# IFT122 (Intraflagellar transport protein 122 homolog) in Sus scrofa [A0A4X1UEI0]

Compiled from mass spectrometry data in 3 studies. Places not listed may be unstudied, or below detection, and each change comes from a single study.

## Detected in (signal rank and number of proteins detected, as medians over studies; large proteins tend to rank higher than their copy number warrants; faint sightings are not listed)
- pituitary gland: no. 1500 of 6400 (1 study)
- granulosa cells: no. 1400 of 3100 (1 study)
- pancreas: no. 2900 of 6900 (1 study)